## Homo sapiens IGHV3-13 – Immunoglobulin heavy variable 3-13

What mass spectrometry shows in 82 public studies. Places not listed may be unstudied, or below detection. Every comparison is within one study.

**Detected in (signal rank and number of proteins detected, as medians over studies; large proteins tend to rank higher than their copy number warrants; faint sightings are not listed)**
* urinary bladder; #220 of 4600 (1 study)
* surgical drain fluid; #260 of 1700 (1 study)
* drain fluid; #250 of 1500 (1 study)
* tear fluid; #320 of 2400 (3 studies, 230 to 360)
* kidney cortex; #250 of 960 (1 study)
* blood serum; #160 of 400 (13 studies, middle half 120 to 210)
* blood plasma; #180 of 380 (30 studies, middle half 140 to 210)
* aortic valve; #630 of 3800 (1 study)
* ascending colon; #520 of 2300 (1 study)
* ovary; #540 of 2300 (1 study)
* saliva; #300 of 600 (4 studies, 140 to 370)
* cerebrospinal fluid; #480 of 1200 (6 studies, 140 to 660)
* bile duct; #410 of 880 (1 study)
* aqueous humor; #440 of 740 (4 studies, 300 to 1200)
* urine; #690 of 1600 (2 studies, 560 to 830)
* municipal wastewater influent (microbial community with Homo sapiens); #1700 of 9000 (1 study)
* adrenal gland; #1600 of 6300 (1 study)
* saliva (microbial community with Homo sapiens); #680 of 1100 (1 study)
* skull; #1200 of 3300 (1 study)
* skeletal muscle fibers; #1200 of 2200 (1 study)
* tumor interstitial fluid; #1400 of 2200 (1 study)
* liver; #2600 of 5500 (2 studies, 1100 to 4100)
* colorectal tumor; #4500 of 10000 (1 study)
* pancreatic neuroendocrine neoplasm; #4100 of 7000 (1 study)
* head and neck squamous cell carcinoma tumor; #5300 of 9200 (1 study)
* ovarian tumor; #5500 of 8900 (1 study)

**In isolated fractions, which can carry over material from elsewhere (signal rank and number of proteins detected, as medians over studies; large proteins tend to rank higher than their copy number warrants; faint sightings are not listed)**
* cerebrospinal fluid, extracellular vesicles; #120 of 1300 (1 study)
* blood plasma, extracellular vesicles; #170 of 810 (3 studies, 92 to 260)

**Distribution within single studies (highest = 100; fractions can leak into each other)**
* fractions of blood plasma: whole 100, extracellular vesicles 64

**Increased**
* ascending colon biopsies from pediatric patients; ulcerative colitis affected area vs control: 2× (n=30)
* urine of people in living kidney transplantation; recipients 4 weeks after transplantation vs donors before transplantation: 2.6× (n=23)

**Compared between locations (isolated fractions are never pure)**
* Homo sapiens blood plasma; extracellular vesicles vs neat plasma: quantified only in plasma EVs (n=2, technical repeats)